Title: ykgM (Large ribosomal subunit protein bL31B), Escherichia coli

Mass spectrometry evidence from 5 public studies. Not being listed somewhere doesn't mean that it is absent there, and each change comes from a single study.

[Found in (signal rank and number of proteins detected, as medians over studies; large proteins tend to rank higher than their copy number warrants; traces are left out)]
  biofilm; no. 920 of 2600 (1 study)

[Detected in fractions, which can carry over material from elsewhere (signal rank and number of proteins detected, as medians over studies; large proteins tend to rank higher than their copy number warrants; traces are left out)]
  cultured cells, soluble fraction; no. 98 of 2100 (1 study)
  cultured cells, 50S ribosomal subunits; no. 120 of 560 (1 study)

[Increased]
  Escherichia coli ATCC 25922 cells grown in LB to early stationary phase | corramycin (0.125x MIC) vs DMSO | 2.2-fold (n=4)

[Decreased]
  soluble fraction of E. coli delta metC cells grown in minimal medium to stationary phase | Resc4 expression vs natural metC expression | 3.8-fold (n=3)
  engineered E. coli strain MX203 cultures | 0.05 mM IPTG vs no IPTG, phaB plasmid | 1.9-fold (n=3)
  engineered E. coli strain MX203 cultures | 0.5 mM IPTG vs no IPTG, phaB plasmid | quantified only in phaB uninduced (n=3)